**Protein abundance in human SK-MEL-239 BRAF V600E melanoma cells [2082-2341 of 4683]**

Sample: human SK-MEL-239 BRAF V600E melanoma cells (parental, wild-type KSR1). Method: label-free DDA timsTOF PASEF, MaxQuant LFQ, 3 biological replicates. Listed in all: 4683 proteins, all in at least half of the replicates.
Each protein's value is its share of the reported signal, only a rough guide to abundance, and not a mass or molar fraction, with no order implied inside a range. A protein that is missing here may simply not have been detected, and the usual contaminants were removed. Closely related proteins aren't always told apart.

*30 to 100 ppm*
- Protein AAR2 homolog (AAR2) [Q9Y312]
- L-aminoadipate-semialdehyde dehydrogenase-phosphopantetheinyl transferase (AASDHPPT) [Q9NRN7]
- Alpha-aminoadipic semialdehyde synthase, mitochondrial (AASS) [Q9UDR5]
- Complex I assembly factor ACAD9, mitochondrial (ACAD9) [Q9H845]
- Golgi resident protein GCP60 (ACBD3) [Q9H3P7]
- Acyl-coenzyme A thioesterase 13 (ACOT13) [Q9NPJ3]
- Low molecular weight phosphotyrosine protein phosphatase (ACP1) [P24666]
- Disintegrin and metalloproteinase domain-containing protein 10 (ADAM10) [O14672]
- Gamma-adducin (ADD3) [Q9UEY8]
- Glycogen debranching enzyme (AGL) [P35573]
- 1-acyl-sn-glycerol-3-phosphate acyltransferase alpha (AGPAT1) [Q99943]
- Aldehyde dehydrogenase X, mitochondrial (ALDH1B1) [P30837]
- Rabankyrin-5 (ANKFY1) [Q9P2R3]
- AP-2 complex subunit alpha-2 (AP2A2) [O94973]
- Methylthioribulose-1-phosphate dehydratase (APIP) [Q96GX9]
- MICOS complex subunit MIC26 (APOO) [Q9BUR5]
- Rho guanine nucleotide exchange factor 1 (ARHGEF1) [Q92888]
- Rho guanine nucleotide exchange factor 7 (ARHGEF7) [Q14155]
- Armadillo repeat-containing protein 6 (ARMC6) [Q6NXE6]
- Damage-control phosphatase ARMT1 (ARMT1) [Q9H993]
- Actin-related protein 2/3 complex subunit 1A (ARPC1A) [Q92747]
- Actin-related protein 2/3 complex subunit 5-like protein (ARPC5L) [Q9BPX5]
- cAMP-regulated phosphoprotein 19 (ARPP19) [P56211]
- Serine-protein kinase ATM (ATM) [Q13315]
- Polyamine-transporting ATPase 13A3 (ATP13A3) [Q9H7F0]
- Ataxin-2 (ATXN2) [Q99700]
- Bromodomain adjacent to zinc finger domain protein 1A (BAZ1A) [Q9NRL2]
- B-cell receptor-associated protein 29 (BCAP29) [Q9UHQ4]
- Biliverdin reductase A (BLVRA) [P53004]
- Polycomb complex protein BMI-1 (BMI1) [P35226]
- Serine hydrolase BPHL (BPHL) [Q86WA6]
- Bromodomain-containing protein 4 (BRD4) [O60885]
- Protein C10 (C12orf57) [Q99622]
- UPF0489 protein C5orf22 (C5orf22) [Q49AR2]
- Carbonic anhydrase-related protein (CA8) [P35219]
- Coiled-coil and C2 domain-containing protein 1A (CC2D1A) [Q6P1N0]
- Cell division cycle and apoptosis regulator protein 1 (CCAR1) [Q8IX12]
- Coiled-coil domain-containing protein 50 (CCDC50) [Q8IVM0]
- CD2-associated protein (CD2AP) [Q9Y5K6]
- Translation initiation factor eIF2 assembly protein (CDC123) [O75794]
- CDC42 small effector protein 2 (CDC42SE2) [Q9NRR3]
- Cyclin-dependent kinase 4 (CDK4) [P11802]
- Cell adhesion molecule CEACAM1 (CEACAM1) [P13688]
- CCAAT/enhancer-binding protein zeta (CEBPZ) [Q03701]
- Ceramide synthase 2 (CERS2) [Q96G23]
- Probable cytosolic iron-sulfur protein assembly protein CIAO1 (CIAO1) [O76071]
- CDGSH iron-sulfur domain-containing protein 1 (CISD1) [Q9NZ45]
- H(+)/Cl(-) exchange transporter 7 (CLCN7) [P51798]
- Conserved oligomeric Golgi complex subunit 4 (COG4) [Q9H9E3]
- COP9 signalosome complex subunit 5 (COPS5) [Q92905]
- Cytochrome c oxidase copper chaperone (COX17) [Q14061]
- Cleavage and polyadenylation specificity factor subunit 1 (CPSF1) [Q10570]
- Carnitine O-palmitoyltransferase 2, mitochondrial (CPT2) [P23786]
- Adapter molecule crk (CRK) [P46108]
- Crooked neck-like protein 1 (CRNKL1) [Q9BZJ0]
- Cartilage-associated protein (CRTAP) [O75718]
- RNA polymerase-associated protein CTR9 homolog (CTR9) [Q6PD62]
- Cullin-4A (CUL4A) [Q13619]
- Cytoplasmic FMR1-interacting protein 1 (CYFIP1) [Q7L576]
- Dolichyl-diphosphooligosaccharide--protein glycosyltransferase subunit DAD1 (DAD1) [P61803]
- Aspartate--tRNA ligase, mitochondrial (DARS2) [Q6PI48]
- DDB1- and CUL4-associated factor 8 (DCAF8) [Q5TAQ9]
- Serine/threonine-protein kinase DCLK1 (DCLK1) [O15075]
- ATP-dependent RNA helicase DDX54 (DDX54) [Q8TDD1]
- Disco-interacting protein 2 homolog C (DIP2C) [Q9Y2E4]
- DnaJ homolog subfamily C member 10 (DNAJC10) [Q8IXB1]
- DnaJ homolog subfamily C member 11 (DNAJC11) [Q9NVH1]
- Enhancer of mRNA-decapping protein 3 (EDC3) [Q96F86]
- Translation initiation factor eIF2B subunit gamma (EIF2B3) [Q9NR50]
- Elongator complex protein 2 (ELP2) [Q6IA86]
- ER membrane protein complex subunit 1 (EMC1) [Q8N766]
- Homeobox protein engrailed-2 (EN2) [P19622]
- ELKS/Rab6-interacting/CAST family member 1 (ERC1) [Q8IUD2]
- Endoplasmic reticulum-Golgi intermediate compartment protein 1 (ERGIC1) [Q969X5]
- ESF1 homolog (ESF1) [Q9H501]
- Protein phosphatase EYA3 (EYA3) [Q99504]
- Fanconi anemia group I protein (FANCI) [Q9NVI1]
- F-box only protein 7 (FBXO7) [Q9Y3I1]
- FAD synthase (FLAD1) [Q8NFF5]
- Flotillin-2 (FLOT2) [Q14254]
- pre-rRNA 2'-O-ribose RNA methyltransferase FTSJ3 (FTSJ3) [Q8IY81]
- GTPase-activating protein and VPS9 domain-containing protein 1 (GAPVD1) [Q14C86]
- Lysosomal acid glucosylceramidase (GBA1) [P04062]
- Golgi-specific brefeldin A-resistance guanine nucleotide exchange factor 1 (GBF1) [Q92538]
- Glycerol kinase (GK/GK3) [P32189]
- Golgi apparatus protein 1 (GLG1) [Q92896]
- Glucosamine 6-phosphate N-acetyltransferase (GNPNAT1) [Q96EK6]
- Golgin subfamily A member 4 (GOLGA4) [Q13439]
- G-patch domain and KOW motifs-containing protein (GPKOW) [Q92917]
- Glutamate-rich WD repeat-containing protein 1 (GRWD1) [Q9BQ67]
- Glutathione synthetase (GSS) [P48637]
- Histone H1.0 (H1-0) [P07305]
- HEAT repeat-containing protein 1 (HEATR1) [Q9H583]
- 3-hydroxyisobutyryl-CoA hydrolase, mitochondrial (HIBCH) [Q6NVY1]
- Hexokinase-1 (HK1) [P19367]
- Helicase-like transcription factor (HLTF) [Q14527]
- High mobility group protein 20A (HMG20A) [Q9NP66]
- 4-hydroxyphenylpyruvate dioxygenase-like protein (HPDL) [Q96IR7]
- Heat shock factor-binding protein 1 (HSBP1) [O75506]
- Hsp70-binding protein 1 (HSPBP1) [Q9NZL4]
- Serine protease HTRA2, mitochondrial (HTRA2) [O43464]
- Immunoglobulin-binding protein 1 (IGBP1) [P78318]
- Immunoglobulin superfamily member 8 (IGSF8) [Q969P0]
- Integrin-linked kinase-associated serine/threonine phosphatase 2C (ILKAP) [Q9H0C8]
- Inverted formin-2 (INF2) [Q27J81]
- Interferon regulatory factor 2-binding protein 2 (IRF2BP2) [Q7Z5L9]
- Integrin alpha-V (ITGAV) [P06756]
- Influenza virus NS1A-binding protein (IVNS1ABP) [Q9Y6Y0]
- Lysine-specific histone demethylase 1A (KDM1A) [O60341]
- Sickle tail protein homolog (KIAA1217) [Q5T5P2]
- Kinesin-like protein KIF1B (KIF1B) [O60333]
- Kinesin-like protein KIF23 (KIF23) [Q02241]
- Kinesin-like protein KIF2A (KIF2A) [O00139]
- Kynurenine--oxoglutarate transaminase 3 (KYAT3) [Q6YP21]
- Neural cell adhesion molecule L1 (L1CAM) [P32004]
- Laminin subunit gamma-1 (LAMC1) [P11047]
- Lysosome-associated membrane glycoprotein 2 (LAMP2) [P13473]
- La-related protein 4B (LARP4B) [Q92615]
- Ribosomal biogenesis protein LAS1L (LAS1L) [Q9Y4W2]
- RNA polymerase-associated protein LEO1 (LEO1) [Q8WVC0]
- Leucine-rich repeat-containing protein 40 (LRRC40) [Q9H9A6]
- Protein LSM14 homolog B (LSM14B) [Q9BX40]
- Leucine zipper putative tumor suppressor 1 (LZTS1) [Q9Y250]
- Dual specificity mitogen-activated protein kinase kinase 1 (MAP2K1) [Q02750]
- Myelin basic protein (MBP) [P02686]
- Methylcrotonoyl-CoA carboxylase subunit alpha, mitochondrial (MCCC1) [Q96RQ3]
- Germinal-center associated nuclear protein (MCM3AP) [O60318]
- Mitoguardin 1 (MIGA1) [Q8NAN2]
- Protein MIX23 (MIX23) [Q4VC31]
- Malectin (MLEC) [Q14165]
- Methylmalonyl-CoA mutase, mitochondrial (MMUT) [P22033]
- Mannosyl-oligosaccharide glucosidase (MOGS) [Q13724]
- Large ribosomal subunit protein uL13m (MRPL13) [Q9BYD1]
- Large ribosomal subunit protein uL16m (MRPL16) [Q9NX20]
- Large ribosomal subunit protein bL17m (MRPL17) [Q9NRX2]
- Large ribosomal subunit protein mL38 (MRPL38) [Q96DV4]
- Large ribosomal subunit protein mL41 (MRPL41) [Q8IXM3]
- Large ribosomal subunit protein mL62 (MRPL58) [Q14197]
- Small ribosomal subunit protein mS23 (MRPS23) [Q9Y3D9]
- Small ribosomal subunit protein mS34 (MRPS34) [P82930]
- N-alpha-acetyltransferase 25, NatB auxiliary subunit (NAA25) [Q14CX7]
- Alpha-N-acetylgalactosaminidase (NAGA) [P17050]
- NAD(P)H-hydrate epimerase (NAXE) [Q8NCW5]
- SH2/SH3 adapter protein NCK1 (NCK1) [P16333]
- NADH dehydrogenase [ubiquinone] 1 alpha subcomplex subunit 12 (NDUFA12) [Q9UI09]
- Negative elongation factor E (NELFE) [P18615]
- Nischarin (NISCH) [Q9Y2I1]
- 60S ribosomal export protein NMD3 (NMD3) [Q96D46]
- Nucleolar complex protein 2 homolog (NOC2L) [Q9Y3T9]
- U3 small nucleolar RNA-associated protein NOL7 (NOL7) [Q9UMY1]
- NPC intracellular cholesterol transporter 1 (NPC1) [O15118]
- Nuclear ubiquitous casein and cyclin-dependent kinase substrate 1 (NUCKS1) [Q9H1E3]
- U8 snoRNA-decapping enzyme (NUDT16) [Q96DE0]
- FMR1-interacting protein NUFIP2 (NUFIP2) [Q7Z417]
- Nuclear pore complex protein Nup107 (NUP107) [P57740]
- Nuclear pore complex protein Nup133 (NUP133) [Q8WUM0]
- Nuclear pore complex protein Nup160 (NUP160) [Q12769]
- Nucleoporin Nup37 (NUP37) [Q8NFH4]
- Nucleoporin p54 (NUP54) [Q7Z3B4]
- Nuclear pore complex protein Nup85 (NUP85) [Q9BW27]
- Nucleolar and spindle-associated protein 1 (NUSAP1) [Q9BXS6]
- Osteoclast-stimulating factor 1 (OSTF1) [Q92882]
- Serine/threonine-protein kinase OSR1 (OXSR1) [O95747]
- Pericentriolar material 1 protein (PCM1) [Q15154]
- Programmed cell death protein 10 (PDCD10) [Q9BUL8]
- [Pyruvate dehydrogenase [acetyl-transferring]]-phosphatase 1, mitochondrial (PDP1) [Q9P0J1]
- Pyruvate dehydrogenase phosphatase regulatory subunit, mitochondrial (PDPR) [Q8NCN5]
- Pyridoxal-dependent decarboxylase domain-containing protein 1 (PDXDC1) [Q6P996]
- Protein pelota homolog (PELO) [Q9BRX2]
- Membrane-associated progesterone receptor component 2 (PGRMC2) [O15173]
- Phosphatidylinositol 5-phosphate 4-kinase type-2 gamma (PIP4K2C) [Q8TBX8]
- Pleckstrin homology domain-containing family O member 2 (PLEKHO2) [Q8TD55]
- Perilipin-2 (PLIN2) [Q99541]
- DNA-directed RNA polymerase II subunit RPB4 (POLR2D) [O15514]
- DNA-directed RNA polymerase II subunit RPB9 (POLR2I) [P36954]
- Peptidyl-prolyl cis-trans isomerase G (PPIG) [Q13427]
- Inositol hexakisphosphate and diphosphoinositol-pentakisphosphate kinase 2 (PPIP5K2) [O43314]
- Serine/threonine-protein phosphatase 4 regulatory subunit 1 (PPP4R1) [Q8TF05]
- Serine/threonine-protein phosphatase 6 catalytic subunit (PPP6C) [O00743]
- Serine/threonine-protein phosphatase 6 regulatory subunit 3 (PPP6R3) [Q5H9R7]
- 5'-AMP-activated protein kinase catalytic subunit alpha-1 (PRKAA1) [Q13131]
- Protein PRRC2A (PRRC2A) [P48634]
- PSME3-interacting protein (PSME3IP1) [Q9GZU8]
- Ras-related protein Rab-21 (RAB21) [Q9UL25]
- Rab3 GTPase-activating protein non-catalytic subunit (RAB3GAP2) [Q9H2M9]
- Ras-related protein Rab-5A (RAB5A) [P20339]
- Ras-related protein Rab-5B (RAB5B) [P61020]
- Ras-related protein Rab-8A (RAB8A) [P61006]
- Ras-related protein Rab-9A (RAB9A) [P51151]
- Rac GTPase-activating protein 1 (RACGAP1) [Q9H0H5]
- Ran-binding protein 9 (RANBP9) [Q96S59]
- Retinoblastoma-associated protein (RB1) [P06400]
- RNA-binding protein 28 (RBM28) [Q9NW13]
- RNA-binding motif, single-stranded-interacting protein 1 (RBMS1) [P29558]
- RalBP1-associated Eps domain-containing protein 1 (REPS1) [Q96D71]
- Oligoribonuclease, mitochondrial (REXO2) [Q9Y3B8]
- Chaperone Ric-8A (RIC8A) [Q9NPQ8]
- Telomere-associated protein RIF1 (RIF1) [Q5UIP0]
- Ribonuclease H2 subunit B (RNASEH2B) [Q5TBB1]
- E3 ubiquitin-protein ligase RNF114 (RNF114) [Q9Y508]
- E3 ubiquitin-protein ligase BRE1A (RNF20) [Q5VTR2]
- Ribulose-phosphate 3-epimerase (RPE) [Q96AT9]
- Ribosome production factor 1 (RPF1) [Q9H9Y2]
- Ribosomal RNA processing protein 1 homolog B (RRP1B) [Q14684]
- Remodeling and spacing factor 1 (RSF1) [Q96T23]
- Probable ribosome biogenesis protein RLP24 (RSL24D1) [Q9UHA3]
- Runt-related transcription factor 3 (RUNX3) [Q13761]
- RWD domain-containing protein 1 (RWDD1) [Q9H446]
- Protein S100-A1 (S100A1) [P23297]
- U4/U6.U5 tri-snRNP-associated protein 1 (SART1) [O43290]
- Protein scribble homolog (SCRIB) [Q14160]
- 45 kDa calcium-binding protein (SDF4) [Q9BRK5]
- Protein transport protein Sec24A (SEC24A) [O95486]
- Protein transport protein Sec24C (SEC24C) [P53992]
- Selenoprotein F (SELENOF) [O60613]
- Sideroflexin-3 (SFXN3) [Q9BWM7]
- SH3 domain-containing kinase-binding protein 1 (SH3KBP1) [Q96B97]
- Paired amphipathic helix protein Sin3a (SIN3A) [Q96ST3]
- SWI/SNF-related matrix-associated actin-dependent regulator of chromatin subfamily D member 1 (SMARCD1) [Q96GM5]
- Synaptosomal-associated protein 29 (SNAP29) [O95721]
- Sorbin and SH3 domain-containing protein 2 (SORBS2) [O94875]
- 28S rRNA (uridine-N(3))-methyltransferase (SPOUT1) [Q5T280]
- Spectrin beta chain, non-erythrocytic 2 (SPTBN2) [O15020]
- Syntaxin-3 (STX3) [Q13277]
- Switch-associated protein 70 (SWAP70) [Q9UH65]
- SUZ RNA-binding domain-containing (SZRD1) [Q7Z422]
- Transforming acidic coiled-coil-containing protein 1 (TACC1) [O75410]
- TBC1 domain family member 7 (TBC1D7) [Q9P0N9]
- Tubulin-specific chaperone E (TBCE) [Q15813]
- F-box-like/WD repeat-containing protein TBL1XR1 (TBL1XR1) [Q9BZK7]
- Telomere length regulation protein TEL2 homolog (TELO2) [Q9Y4R8]
- Protein THEM6 (THEM6) [Q8WUY1]
- THO complex subunit 6 (THOC6) [Q86W42]
- tRNA (guanine(6)-N(2))-methyltransferase THUMP3 (THUMPD3) [Q9BV44]
- Thymidine kinase, cytosolic (TK1) [P04183]
- Transmembrane 9 superfamily member 2 (TM9SF2) [Q99805]
- Transmembrane 9 superfamily member 4 (TM9SF4) [Q92544]
- Transmembrane protein 245 (TMEM245) [Q9H330]
- Tropomyosin alpha-1 chain (TPM1) [P09493]
- Tripeptidyl-peptidase 2 (TPP2) [P29144]
- Targeting protein for Xklp2 (TPX2) [Q9ULW0]
- E3 ubiquitin/ISG15 ligase TRIM25 (TRIM25) [Q14258]
- Activating signal cointegrator 1 (TRIP4) [Q15650]
- Tetratricopeptide repeat protein 9C (TTC9C) [Q8N5M4]
- Uveal autoantigen with coiled-coil domains and ankyrin repeats (UACA) [Q9BZF9]
- Ubiquitin-like modifier-activating enzyme 6 (UBA6) [A0AVT1]
- Ubiquitin-conjugating enzyme E2 Q1 (UBE2Q1) [Q7Z7E8]
- UDP-glucose:glycoprotein glucosyltransferase 1 (UGGT1) [Q9NYU2]
- RING finger protein unkempt homolog (UNK) [Q9C0B0]
- Cytochrome b-c1 complex subunit 8 (UQCRQ) [O14949]
- Ubiquitin carboxyl-terminal hydrolase 22 (USP22) [Q9UPT9]
- Ubiquitin carboxyl-terminal hydrolase 48 (USP48) [Q86UV5]
- Protein virilizer homolog (VIRMA) [Q69YN4]
- Vacuolar protein-sorting-associated protein 25 (VPS25) [Q9BRG1]
- WD repeat domain phosphoinositide-interacting protein 2 (WIPI2) [Q9Y4P8]
- DNA repair protein complementing XP-A cells (XPA) [P23025]
- Transcriptional coactivator YAP1 (YAP1) [P46937]
- Zinc finger CCCH domain-containing protein 13 (ZC3H13) [Q5T200]
- Zinc finger CCCH domain-containing protein 14 (ZC3H14) [Q6PJT7]
- Zinc finger CCCH-type with G patch domain-containing protein (ZGPAT) [Q8N5A5]